**RABE1C (Ras-related protein RABE1c), Arabidopsis thaliana**

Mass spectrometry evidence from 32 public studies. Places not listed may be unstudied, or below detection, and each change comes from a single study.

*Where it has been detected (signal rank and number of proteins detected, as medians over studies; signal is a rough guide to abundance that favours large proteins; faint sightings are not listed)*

  root [no. 800 of 6600 (5 studies, 400 to 2200)]
  seedling (Arabidopsis thaliana with Actinacidiphila bryophytorum) [no. 600 of 2400 (1 study)]
  seedling (Arabidopsis thaliana with Actinacidiphila cocklensis) [no. 610 of 2400 (1 study)]
  leaf [no. 780 of 2600 (5 studies, 580 to 1600)]
  seedling [no. 970 of 4000 (11 studies, middle half 700 to 1900)]
  shoot [no. 1000 of 4400 (5 studies, 610 to 1800)]
  leaf epidermis (Arabidopsis thaliana with Fusarium graminearum) [no. 1100 of 3600 (1 study)]
  seed [no. 1600 of 7800 (1 study)]
  leaf epidermis [no. 1100 of 3700 (1 study)]
  dry seed [no. 1300 of 2800 (1 study)]
  whole plant [no. 2300 of 4900 (3 studies, 940 to 6900)]

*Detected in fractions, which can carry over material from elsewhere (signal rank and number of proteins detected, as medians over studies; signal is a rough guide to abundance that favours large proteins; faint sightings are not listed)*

  cultured cells, clathrin-coated vesicles [no. 650 of 3400 (1 study)]
  shoot, thylakoids [no. 630 of 2600 (1 study)]
  inflorescence, nuclei-enriched extract [no. 780 of 3200 (1 study)]

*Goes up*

  Arabidopsis thaliana plants; carbon starvation vs control with carbon, in atg5 knockout: 1.6-fold (n=4)
  Arabidopsis thaliana plants; nitrogen starvation vs control with nitrogen, in atg5 knockout: 1.9-fold (n=4)

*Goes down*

  seeds of Arabidopsis thaliana accession Cvi-0 vs seeds of Arabidopsis thaliana accession Col-0; Cvi-0 vs Col-0, imbibed seeds, polysomal fraction: 2.3-fold (n=3)
  whole seedlings of Arabidopsis thaliana Col-0 grown 3 days in the dark; 96 h white light vs 0 h (etiolated): 2.4-fold (n=3)

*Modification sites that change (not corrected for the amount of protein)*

  K62 ubiquitination (K-ε-GG) (P28186): 10-day-old Arabidopsis thaliana seedlings; dexamethasone (10 µM, 6 h, VND7 induction) vs mock, in VND7-VP16-GR line: 2.1-fold higher (n=4)